# LOC123102535 (ATP citrate synthase) in Triticum aestivum

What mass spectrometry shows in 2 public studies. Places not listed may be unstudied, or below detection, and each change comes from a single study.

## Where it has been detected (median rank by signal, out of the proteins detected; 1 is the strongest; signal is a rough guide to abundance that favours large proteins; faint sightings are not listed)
- leaf  no. 180 of 4100 (1 study)
- root  no. 870 of 6100 (1 study)

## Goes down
- drought (20% PEG-6000, 8 days) vs control — leaves of hydroponically grown wheat seedlings (cultivar Leningradskaya 6) — 1.5× (n=3)